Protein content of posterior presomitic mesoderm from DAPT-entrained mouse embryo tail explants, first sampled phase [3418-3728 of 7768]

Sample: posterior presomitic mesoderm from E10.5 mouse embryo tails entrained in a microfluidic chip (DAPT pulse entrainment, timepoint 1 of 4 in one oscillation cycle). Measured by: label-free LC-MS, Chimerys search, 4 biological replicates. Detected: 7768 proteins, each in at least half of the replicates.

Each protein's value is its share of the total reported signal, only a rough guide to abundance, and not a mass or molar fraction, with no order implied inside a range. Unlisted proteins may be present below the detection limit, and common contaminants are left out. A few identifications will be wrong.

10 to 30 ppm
Tctex-1 (A1E5T5); Palmitoyl-protein thioesterase ABHD10, mitochondrial (Abhd10) [Q6PE15]; Active breakpoint cluster region-related protein (Abr) [Q5SSL4]; Activator of basal transcription 1 (Abt1) [Q9QYL7]; Lysosomal acid phosphatase (Acp2) [P24638]; Putative uncharacterized protein (Adam17) [Q3UV09]; Actin filament-associated protein 1-like 1 (Afap1l1) [Q8BZI0]; Arf-GAP with GTPase, ANK repeat and PH domain-containing protein 1 (Agap1) [Q8BXK8].
A-kinase anchor protein 8-like (Akap8l) [Q9R0L7]; Aldo-keto reductase family 1, member B10 (aldose reductase) (Akr1b10) [G5E895]; MCG22777, isoform CRA_a (Akt2) [Q3TY95]; Mitochondrial 10-formyltetrahydrofolate dehydrogenase (Aldh1l2) [Q8K009]; N-acetylglucosamine-6-phosphate deacetylase (Amdhd2) [Q8JZV7]; ADP-ribosylation factor 6 (Arf6) [P62331]; Brefeldin A-inhibited guanine nucleotide-exchange protein 2 (Arfgef2) [A2A5R2]; Ariadne homolog 2 (Drosophila), isoform CRA_a (Arih2) [Q3TK92].
ATPase family AAA domain-containing protein 5 (Atad5) [Q4QY64]; Alpha-tubulin N-acetyltransferase 1 (Atat1) [Q8K341]; Activating transcription factor 7-interacting protein 1 (Atf7ip) [Q7TT18]; Autophagy-related protein 16-1 (Atg16l1) [Q8C0J2]; Cysteine protease (Atg4b) [A0A0R4J065]; Ubiquitin-like modifier-activating enzyme ATG7 (Atg7) [A0A0A0MQN4]; Sodium/potassium-transporting ATPase subunit beta-1 (Atp1b1) [P14094]; Copper-transporting ATPase 1 (Atp7a) [A2AG68].
Serine/threonine-protein kinase ATR (Atr) [A0A1L1SSL9]; Beta-1,3-glucosyltransferase (B3glct) [Q8BHT6]; BRISC and BRCA1-A complex member 1 (Babam1) [Q3UI43]; Bromodomain adjacent to zinc finger domain protein 1A (Baz1a) [G3UWZ0]; BCAS3 microtubule associated cell migration factor (Bcas3) [Q8CCN5]; BCL-6 corepressor (Bcor) [Q8CGN4]; UPF0696 protein C11orf68 homolog (Bles03) [Q8VD62]; Bloom syndrome protein homolog (Blm) [E9PZ97].
Vesicle transport protein SEC20 (Bnip1) [Q6QD59]; Bisphosphoglycerate mutase (Bpgm) [P15327]; Putative uncharacterized protein (Bphl) [Q3TDN8]; BUD13 homolog (Bud13) [Q8R149]; Splicing factor Cactin (Cactin) [Q9CS00]; Caspase-8 (Casp8) [A0A087WQT6]; Calpastatin (Cast) [P51125]; Coiled-coil and C2 domain-containing protein 1B (Cc2d1b) [Q8BRN9].
Coiled-coil domain-containing protein 90B, mitochondrial (Ccdc90b) [Q8C3X2]; G1/S-specific cyclin-D1 (Ccnd1) [P25322]; Cell division cycle-associated protein 2 (Cdca2) [Q14B71]; Cell division cycle-associated 7-like protein (Cdca7l) [Q922M5]; Cadherin-3 (Cdh3) [P10287]; Cadherin-5 (Cdh5) [P55284]; Cyclin-dependent kinase 5, isoform CRA_c (Cdk5) [Q543F6]; CDK5 regulatory subunit associated protein 2 (Cdk5rap2) [Q0VGR5].
Putative uncharacterized protein (Cdk5rap3) [Q3TLJ5]; Cyclin-dependent kinase 7 (Cdk7) [Q03147]; Cadherin EGF LAG seven-pass G-type receptor 1 (Celsr1) [O35161]; Centrosomal protein of 76 kDa (Cep76) [Q0VEJ0]; Centrosomal protein of 97 kDa (Cep97) [Q9CZ62]; Charged multivesicular body protein 3 (Chmp3) [Q9CQ10]; CDKN1A interacting zinc finger protein 1 (Ciz1) [Q8VEH2]; Cytoskeleton-associated protein 2 (Ckap2) [Q3V1H1].
CAP-Gly domain-containing linker protein 2 (Clip2) [Q9Z0H8]; Dual specificity protein kinase CLK3 (Clk3) [O35492]; Centrobin (Cntrob) [Q8CB62]; Conserved oligomeric Golgi complex subunit 3 (Cog3) [E9QL65]; Collagen alpha-1(IV) chain (Col4a1) [P02463]; Catechol O-methyltransferase (Comt) [O88587]; Cytochrome c oxidase copper chaperone (Cox17) [P56394]; Quinone oxidoreductase-like protein 1 (Cryzl1) [Q921W4].
Cytoplasmic tRNA 2-thiolation protein 2 (Ctu2) [Q3U308]; Spliceosome-associated protein CWC27 homolog (Cwc27) [Q3TKY6]; ATP-dependent DNA helicase DDX11 (Ddx11) [Q6AXC6]; ATP-dependent RNA helicase DDX3Y (Ddx3y) [Q62095]; DENN domain-containing protein 4C (Dennd4c) [A6H8H2]; Diablo IAP-binding mitochondrial protein (Diablo) [Q9JIQ3]; DnaJ homolog subfamily B member 12 (Dnajb12) [Q9QYI4]; Mitochondrial import inner membrane translocase subunit TIM14 (Dnajc19) [Q9CQV7].
Putative uncharacterized protein (Dr1) [Q3UMQ2]; Sister chromatid cohesion protein DCC1 (DSCC1) [Q14AI0]; Kinetochore-associated protein DSN1 homolog (Dsn1) [Q9CYC5]; Dystonin (Dst) [S4R1P5]; Denticleless protein homolog (Dtl) [Q3TLR7]; Cytoplasmic dynein 2 heavy chain 1 (Dync2h1) [Q45VK7]; Delta(3,5)-Delta(2,4)-dienoyl-CoA isomerase, mitochondrial (Ech1) [O35459]; Protein ECT2 (Ect2) [Q07139].
Early endosome antigen 1 (Eea1) [Q8BL66]; Pikachurin (Egflam) [Q4VBE4]; Engulfment and cell motility protein 1 (Elmo1) [Q8BPU7]; Embigin (Emb) [P21995]; RIKEN cDNA 2900064A13, isoform CRA_b (Emc7) [Q14C26]; Echinoderm microtubule-associated protein-like 1 (Eml1) [Q05BC3]; Endonuclease G, mitochondrial (Endog) [O08600]; Histone acetyltransferase p300 (Ep300) [B2RWS6].
Band 4.1-like protein 5 (Epb41l5) [Q8BGS1]; Exocyst complex component 8 (Exoc8) [Q6PGF7]; Fas apoptotic inhibitory molecule 1 (Faim) [D3Z3C1]; Protein FAM107B (Fam107b) [H9H9T1]; Protein FAM193B (Fam193b) [Q3U2K0]; Protein FAM91A1 (Fam91a1) [Q3UVG3]; FAST kinase domain-containing protein 2, mitochondrial (Fastkd2) [Q922E6]; Squalene synthase (Fdft1) [P53798].
NADPH:adrenodoxin oxidoreductase, mitochondrial (Fdxr) [Q3UZ58]; FYVE, RhoGEF and PH domain-containing protein 1 (Fgd1) [P52734]; Flotillin-2 (Flot2) [Q60634]; 40S small subunit processome assembly factor 1 (Fsaf1) [Q8CIL4]; Fibronectin type III and SPRY domain-containing protein 1 (Fsd1) [Q7TPM6]; Putative uncharacterized protein (Galk2) [Q3U3H5]; ARF GTPase-activating protein GIT2 (Git2) [E9PVA6]; Golgi-associated plant pathogenesis-related protein 1 (Glipr2) [Q9CYL5].
GDP-mannose 4,6 dehydratase (Gmds) [Q8K0C9]; Guanine nucleotide binding protein, alpha 11 (Gna11) [Q3UPA1]; Protein C10 (Grcc10) [O35127]; GRIP1-associated protein 1 (Gripap1) [Q8VD04]; Glycogen synthase kinase-3 alpha (Gsk3a) [Q2NL51]; Glutathione S-transferase Mu 2 (Gstm2) [P15626]; Guanylate kinase (Guk1) [Q64520]; Glycogenin (Gyg) [K3W4S6].
Protein HGH1 homolog (Hgh1) [Q8C3I8]; Signal peptide peptidase (Hm13) [Q9D8V0]; SWI/SNF-related matrix-associated actin-dependent regulator of chromatin subfamily E member 1-related (Hmg20b) [Q9Z104]; Intraflagellar transport protein 140 homolog (Ift140) [E9PY46]; Intraflagellar transport protein 22 homolog (Ift22) [Q9DAI2]; Insulin-like growth factor-binding protein 4 (Igfbp4) [P47879]; Ikbkb protein (Ikbkb) [Q5D0E0]; Integrator complex subunit 8 (Ints8) [Q80V86].
Insulin receptor substrate 2 (Irs2) [P81122]; MKIAA4011 protein (Itch) [Q571M5]; Integrin alpha-1 (Itga1) [Q3V3R4]; KN motif and ankyrin repeat domains 1 (Kank1) [E9Q238]; Histone acetyltransferase KAT8 (Kat8) [Q9D1P2]; Protein KHNYN (Khnyn) [Q80U38]; Kinesin-like protein (Kif3a) [B1AQZ2]; Histone-lysine N-methyltransferase (Kmt2b) [F8WJ40].
Protein KRI1 homolog (Kri1) [F6WIU1]; Kinase suppressor of Ras 1 (Ksr1) [Q61097]; Ragulator complex protein LAMTOR2 (Lamtor2) [Q9JHS3]; LIM domain-containing protein 1 (Limd1) [Q9QXD8]; LIM domain transcription factor LMO4 (Lmo4) [P61969]; LIM domain only 7 (Lmo7) [A0T1J8]; Lon protease homolog 2, peroxisomal (Lonp2) [Q9DBN5]; Low-density lipoprotein receptor-related protein 2 (Lrp2) [A2ARV4].
Low-density lipoprotein receptor-related protein 4 (Lrp4) [Q8VI56]; Low-density lipoprotein receptor-related protein (Lrp6) [A0A0R4J0A9]; Leucine-rich repeat-containing protein 41 (Lrrc41) [Q8K1C9]; Latent-transforming growth factor beta-binding protein 1 (Ltbp1) [Q8CG19]; Microtubule-associated protein (Map2) [Q3TLQ0]; Map3k7 protein (Map3k7) [Q923A8]; Mitogen-activated protein kinase (Mapk9) [Q5NCK8]; Malignant T-cell-amplified sequence 2 (Mcts2) [Q9CQ21].
Mediator of RNA polymerase II transcription subunit 12 (Med12) [A2AGH6]; Mediator of RNA polymerase II transcription subunit 20 (Med20) [Q9R0X0]; Mediator of RNA polymerase II transcription subunit 23 (Med23) [E9QNV2]; Mesoderm specific transcript, isoform CRA_a (Mest) [D3Z383]; Microsomal glutathione S-transferase 1 (Mgst1) [E9QJW0]; Mesoderm induction early response protein 1 (Mier1) [Q5UAK0]; GATOR2 complex protein MIOS (Mios) [Q8VE19]; Muskelin (Mkln1) [O89050].
Putative uncharacterized protein (Mlf2) [Q3URS8]; Adenylyltransferase and sulfurtransferase MOCS3 (Mocs3) [A2BDX3]; M-phase phosphoprotein 6 (Mphosph6) [Q9D1Q1]; M-phase phosphoprotein 8 (Mphosph8) [Q3TYA6]; Large ribosomal subunit protein uL14m (Mrpl14) [Q9D1I6]; Large ribosomal subunit protein uL16m (Mrpl16) [Q99N93]; Large ribosomal subunit protein uL2m (Mrpl2) [Q9D773]; Large ribosomal subunit protein bL27m (Mrpl27) [Q99N92].
Large ribosomal subunit protein uL4m (Mrpl4) [Q9DCU6]; Large ribosomal subunit protein uL29m (Mrpl47) [Q8K2Y7]; Large ribosomal subunit protein mL53 (Mrpl53) [Q9D1H8]; Small ribosomal subunit protein uS12m (Mrps12) [O35680]; Small ribosomal subunit protein uS15m (Mrps15) [Q9DC71]; Small ribosomal subunit protein bS16m (Mrps16) [Q9CPX7]; 28S ribosomal protein S36, mitochondrial (Mrps36) [Q9D6T9]; Metastasis-associated protein MTA3 (Mta3) [Q3UII8].
Mitochondrial amidoxime reducing component 2 (Mtarc2) [Q922Q1]; Mevalonate kinase (Mvk) [Q9R008]; NEDD4-binding protein 1 (N4bp1) [Q6A037]; MCG141091, isoform CRA_a (Naa12) [Q9CQX6]; N-alpha-acetyltransferase 30 (Naa30) [E9QMB7]; NGFI-A-binding protein 2 (Nab2) [Q61127]; Neuroblastoma-amplified sequence (Nbas) [E9Q411]; Nibrin (Nbn) [Q9R207].
Condensin-2 complex subunit G2 (Ncapg2) [Q6DFV1]; Nuclear receptor coactivator 2 (Ncoa2) [Q61026]; Nuclear receptor coactivator 4 (Ncoa4) [Q5U4H9]; NADH dehydrogenase [ubiquinone] 1 beta subcomplex subunit 1 (Ndufb1) [P0DN34]; NADH dehydrogenase [ubiquinone] 1 beta subcomplex subunit 6 (Ndufb6) [A2AP31]; NADH dehydrogenase [ubiquinone] 1 beta subcomplex subunit 8, mitochondrial (Ndufb8) [Q9D6J5]; E3 ubiquitin-protein ligase NEDD4-like (Nedd4l) [Q8CFI0]; Neuroguidin (Ngdn) [Q9DB96].
Nucleolar complex protein 4 homolog (Noc4l) [Q8BHY2]; Putative uncharacterized protein (Nop9) [Q3U480]; Protein N-terminal asparagine amidohydrolase (Ntan1) [Q64311]; Cytosolic Fe-S cluster assembly factor NUBP2 (Nubp2) [Q9R061]; Nucleobindin-2 (Nucb2) [P81117]; Diphosphoinositol polyphosphate phosphohydrolase 2 (Nudt4) [Q8R2U6]; Origin recognition complex, subunit 2-like (S. cerevisiae) (Orc2) [Q543F8]; Putative uncharacterized protein (Oxa1l) [Q3TC56].
Putative uncharacterized protein (Palm) [Q3TRX4]; Pantothenate kinase 2, mitochondrial (Pank2) [Q7M753]; Poly [ADP-ribose] polymerase 2 (Parp2) [O88554]; PDZ domain-containing protein 8 (Pdzd8) [B9EJ80]; FRAT3 (Peg12) [Q9WVA7]; Protein geranylgeranyltransferase type I, beta subunit (Pggt1b) [B2RU91]; Polyhomeotic-like protein 1 (Phc1) [Q3V116]; PHD finger protein 10 (Phf10) [K4DI61].
Phosphoinositide phospholipase C (Plch1) [H3BKK4]; Plexin-A1 (Plxna1) [P70206]; Postmeiotic segregation increased 1 (S. cerevisiae) (Pms1) [Q8K119]; Arginine/serine-rich protein PNISR (Pnisr) [A2AJT5]; RNA-binding protein PNO1 (Pno1) [Q9CPS7]; GDP-fucose protein O-fucosyltransferase 1 (Pofut1) [Q91ZW2]; DNA polymerase epsilon subunit 2 (Pole2) [O54956]; Protein phosphatase 1 regulatory subunit 14B (Ppp1r14b) [Q62084].
Serine/threonine-protein phosphatase 2A catalytic subunit alpha isoform (Ppp2ca) [P63330]; Serine/threonine-protein phosphatase 2A 56 kDa regulatory subunit epsilon isoform (Ppp2r5e) [Q61151]; Calcineurin subunit B type 1 (Ppp3r1) [Q63810]; Uncharacterized protein FLJ45252 homolog (Q6PIU9); UPF0461 protein C5orf24 homolog (Q80X32); MKIAA0118 protein (Rab21) [Q6A0C7]; Rab5 GDP/GTP exchange factor (Rabgef1) [Q9JM13]; Geranylgeranyl transferase type-2 subunit beta (Rabggtb) [P53612].
Ral GTPase-activating protein subunit beta (Ralgapb) [A2ACC6]; RNA-binding protein 33 (Rbm33) [Q9CXK9]; RNA-binding protein 34 (Rbm34) [Q8C5L7]; Receptor expression-enhancing protein 3 (Reep3) [A0A1W2P8A8]; RELT-like protein 1 (Rell1) [Q8K2J7]; 2810474O19Rik protein (Resf1) [B2KFD2]; Transcription factor RFX3 (Rfx3) [P48381]; 2-iminobutanoate/2-iminopropanoate deaminase (Rida) [P52760].
Antiviral innate immune response receptor RIG-I (Rigi) [Q6Q899]; Receptor-interacting serine/threonine-protein kinase 1 (Ripk1) [Q60855]; Ring finger protein 113A2 (Rnf113a2) [Q14B01]; E3 ubiquitin-protein ligase RNF187 (Rnf187) [A0A0J9YQM4]; E3 ubiquitin-protein ligase RNF25 (Rnf25) [Q9QZR0]; Ribulose-phosphate 3-epimerase (Rpe) [B2KGF0]; Ribose-5-phosphate isomerase (Rpia) [P47968]; Ribosomal protein S6 kinase alpha-5 (Rps6ka5) [Q8C050].
Putative uncharacterized protein (Rptor) [A2ACM0]; Putative uncharacterized protein (Rrp7a) [Q3U5H9]; CDNA sequence BC017158 (Rusf1) [A0A0R4J0B5]; Small COPII coat GTPase SAR1B (Sar1b) [Q9CQC9]; Saccharopine dehydrogenase-like oxidoreductase (Sccpdh) [Q8R127]; Stromal cell-derived factor 2-like protein 1 (Sdf2l1) [Q9ESP1]; MKIAA4137 protein (Sel1l) [Q5DTL8]; Septin-6 (Septin6) [Q9R1T4].
SAGA-associated factor 29 (Sgf29) [Q9DA08]; SH3 and PX domain-containing protein 2A (Sh3pxd2a) [O89032]; Superkiller complex protein 2 (Skic2) [Q6NZR5]; Putative uncharacterized protein (Slc16a3) [Q3TMA0]; Pre-mRNA-splicing factor SLU7 (Slu7) [Q8BHJ9]; Ribosome biogenesis protein SLX9 homolog (Slx9) [P58468]; Nonsense-mediated mRNA decay factor SMG8 (Smg8) [Q8VE18]; Sorting nexin-17 (Snx17) [Q8BVL3].
Transcription factor Sp1 (Sp1) [O89090]; Testican-2 (Spock2) [Q9ER58]; STING ER exit protein (Steep1) [Q8VDP2]; Serine/threonine-protein kinase 4 (Stk4) [Q9JI11]; Syntaxin-12 (Stx12) [Q9ER00]; Syntaxin-5 (Stx5) [Q8K1E0]; SURP and G-patch domain-containing protein 1 (Sugp1) [Q8CH02]; SUN domain-containing protein 1 (Sun1) [Q9D666].
Surfeit locus protein 4 (Surf4) [Q64310]; Histone-lysine N-methyltransferase (Suv39h2) [A0A0R4J074]; Pre-mRNA-splicing factor SYF2 (Syf2) [Q9D198]; Transcription initiation factor TFIID subunit 10 (Taf10) [Q8K0H5]; Transcription initiation factor TFIID subunit 6 (Taf6) [Q62311]; tRNA (guanosine(18)-2'-O)-methyltransferase TARBP1 (Tarbp1) [E9Q368]; Tubulin-specific chaperone E (Tbce) [Q8CIV8]; Tubulin-specific chaperone cofactor E-like protein (Tbcel) [Q8C5W3].
TRPM8 channel-associated factor 1 (Tcaf1) [Q8BNE1]; Activator protein 4 (Tfap4) [Q9JIZ5]; Trimethylguanosine synthase (Tgs1) [Q923W1]; Mitochondrial import inner membrane translocase subunit Tim10 (Timm10) [P62073]; Mitochondrial import inner membrane translocase subunit TIM23 (Timm23) [Q9CXU4]; Transmembrane protein 11, mitochondrial (Tmem11) [Q8BK08]; Transmembrane protein 209 (Tmem209) [Q8BRG8]; Transmembrane protein 33 (Tmem33) [Q9CR67].
Tripartite motif-containing protein 2 (Trim2) [E9QKC6]; E3 ubiquitin-protein ligase TRIM32 (Trim32) [Q8CH72]; tRNA methyltransferase 10 homolog C (Trmt10c) [Q3UFY8]; Transformation-related protein 53-binding protein 2 (Trp53bp2) [E9QJU8]; Tetratricopeptide repeat protein 27 (Ttc27) [Q8CD92]; E3 ubiquitin-protein ligase TTC3 (Ttc3) [G5E8T2]; Tetratricopeptide repeat protein 5 (Ttc5) [Q99LG4]; Twisted gastrulation protein homolog 1 (Twsg1) [Q9EP52].
E3 ubiquitin-protein ligase UBR3 (Ubr3) [Q5U430]; Nucleolar pre-ribosomal-associated protein 1 (Urb1) [E9PU96]; Ubiquitin carboxyl-terminal hydrolase 11 (Usp11) [Q99K46]; Ubiquitin carboxyl-terminal hydrolase 28 (Usp28) [Q5I043]; Ubiquitin carboxyl-terminal hydrolase 34 (Usp34) [F6WJB7]; Ubiquitin carboxyl-terminal hydrolase 36 (Usp36) [B1AQJ2]; Vacuolar protein sorting-associated protein 18 homolog (Vps18) [Q8R307]; Vacuolar protein-sorting-associated protein 25 (Vps25) [Q9CQ80].
RIKEN cDNA 9030624J02 gene (Vps35l) [I1E4X5]; Putative uncharacterized protein (Vps4a) [Q3TDX2]; Putative uncharacterized protein (Vps53) [Q3TLZ3]; Actin-binding protein WASF1 (Wasf1) [Q8R5H6]; Actin-binding protein WASF2 (Wasf2) [Q8BH43]; WASH complex subunit 2 (Washc2) [Q6PGL7]; WD repeat-containing protein 55 (Wdr55) [Q9CX97]; Wee1-like protein kinase (Wee1) [P47810].
Xaa-Pro aminopeptidase 3 (Xpnpep3) [B7ZMP1]; Zinc finger protein 106 (Zfp106) [R4GML0]; Zfp111 protein (Zfp111) [Q99K53]; Zinc finger protein 148 (Zfp148) [Q3UJ69]; Zinc finger protein 362 (Zfp362) [B1ASA5]; Putative uncharacterized protein (Zfp36l1) [Q543H2]; Putative uncharacterized protein (Zfp62) [Q3TK98]; Zinc finger protein 706 (Zfp706) [B2RVQ7].
E3 ubiquitin-protein ligase ZFP91 (Zfp91) [Q62511]; Abscission/NoCut checkpoint regulator (Zfyve19) [Q9DAZ9]; Zinc finger protein 24 (Znf24) [Q91VN1]; Zinc finger protein 609 (Znf609) [Q8BZ47]; Box C/D snoRNA protein 1 (Znhit6) [Q3UFB2]; Zinc finger and SCAN domain-containing protein 26 (Zscan26) [Q5RJ54]; Zinc finger ZZ-type and EF-hand domain-containing protein 1 (Zzef1) [A0A140LJ04].